## fam49ba, Family with sequence similarity 49 member Ba in Danio rerio [Q6TLE5]

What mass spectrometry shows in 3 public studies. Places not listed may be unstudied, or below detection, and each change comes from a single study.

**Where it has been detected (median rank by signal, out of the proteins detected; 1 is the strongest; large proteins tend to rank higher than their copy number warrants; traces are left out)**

- embryo — no. 2100 of 3800 (1 study)
- sperm — no. 2400 of 4700 (1 study)
- larval trunk — no. 4000 of 5700 (1 study)